# PC O-16:1_22:6

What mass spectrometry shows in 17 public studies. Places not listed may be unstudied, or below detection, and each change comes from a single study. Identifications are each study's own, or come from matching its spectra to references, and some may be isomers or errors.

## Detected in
* left ventricle (Homo sapiens)	2 studies
* heart (Mus musculus)	2 studies
* right ventricle (Ovis aries)	2 studies
* skeletal muscle (Danio rerio)	1 study
* HEK293 cells (Homo sapiens)	1 study
* tongue (Homo sapiens)	1 study
* HCT116 spheroids (Homo sapiens)	1 study
* HT-29 spheroids (Homo sapiens)	1 study
* MIA PaCa-2 cells (Homo sapiens)	1 study
* RCC4 cells (Homo sapiens)	1 study
* dorsolateral prefrontal cortex (Homo sapiens)	1 study
* adrenal gland (Mus musculus)	1 study
* brown adipose tissue (Mus musculus)	1 study
* ear skin (Mus musculus)	1 study
* eye (Mus musculus)	1 study
* kidney (Mus musculus)	1 study
* skeletal muscle (Mus musculus)	1 study
* small intestine (Mus musculus)	1 study
* testis (Mus musculus)	1 study
* white adipose tissue (Mus musculus)	1 study
* lung airways (Mus musculus)	1 study
* bone marrow-derived macrophages (Mus musculus)	1 study
* liver (Mus musculus)	1 study
* brain (Mus musculus)	1 study

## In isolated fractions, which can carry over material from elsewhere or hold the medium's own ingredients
* heart, mitochondria (Mus musculus)	1 study

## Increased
* adipose tissue of wild-caught male Mozambique tilapia from Loskop Dam; pansteatitis vs healthy, in males: 1.9-fold (n=9)
* human HCT 116 colorectal cancer spheroids; cerulenin (IC50, 48 h) vs control: 2.2-fold (n=5)

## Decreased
* microdissected lung airways of adult male BALB/c mice; house dust mite sensitization vs saline, filtered air: 1.7-fold (n=8)